NP_001014971.1 collagen alpha-1(V) chain precursor in Sus scrofa

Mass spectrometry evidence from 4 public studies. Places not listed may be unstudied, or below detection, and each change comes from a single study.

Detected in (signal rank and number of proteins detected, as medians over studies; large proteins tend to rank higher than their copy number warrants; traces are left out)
* maxillary alveolar bone: rank 240 of 430 (1 study)
* mandibular alveolar bone: rank 240 of 400 (1 study)
* skeletal muscle (thigh): rank 630 of 1700 (1 study)
* skeletal muscle: rank 700 of 2100 (1 study)
* skeletal muscle (upper arm): rank 640 of 1600 (1 study)
* muscle satellite cells: rank 1100 of 2700 (1 study)

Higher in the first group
* DMD exon 52 deletion vs wild type, younger than 1 week, in skeletal muscle of domestic pigs: 3x (n=4)